== HAPLN4 (Hyaluronan and proteoglycan link protein 4) in Macaca fascicularis ==

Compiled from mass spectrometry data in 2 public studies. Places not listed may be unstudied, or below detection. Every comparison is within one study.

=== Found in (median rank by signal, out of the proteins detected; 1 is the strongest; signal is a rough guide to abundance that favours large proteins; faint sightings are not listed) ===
- spinal cord; rank 1200 of 5200 (1 study)
- cerebral cortex; rank 1600 of 5300 (1 study)

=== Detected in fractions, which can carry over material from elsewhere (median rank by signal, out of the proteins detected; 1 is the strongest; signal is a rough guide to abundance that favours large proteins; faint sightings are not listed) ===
- cerebral cortex, synaptosomes; rank 1100 of 7900 (1 study)